## 5-Aminoimidazole ribonucleotide

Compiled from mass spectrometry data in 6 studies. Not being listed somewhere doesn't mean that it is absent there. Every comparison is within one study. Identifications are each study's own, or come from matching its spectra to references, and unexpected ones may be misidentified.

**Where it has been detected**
mother bulb (Corydalis yanhusuo): 1 study
son bulb (Corydalis yanhusuo): 1 study
fruit (Eriobotrya japonica): 1 study
liver (Mus musculus): 1 study
CD4+ T cells (Mus musculus): 1 study

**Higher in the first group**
TRAP1 knockout vs wild type, both DMSO-treated [human HEK293 cells]: 2-fold (n=3)
high-fat diet vs chow diet [liver of adult male C57BL/6 mice]: 2.8-fold (n=4)

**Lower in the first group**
8 days vs 0 days of storage, water control [fruit of apricot cultivar Chuanzhihong stored at 25 °C]: 2.1-fold (n=3)
maturity period vs expansion period [son bulbs of field-grown Corydalis yanhusuo]: 1.5-fold (n=3)

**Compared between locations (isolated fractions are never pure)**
son bulb vs mother bulb, expansion period [Corydalis yanhusuo]: 2.1-fold higher (n=3)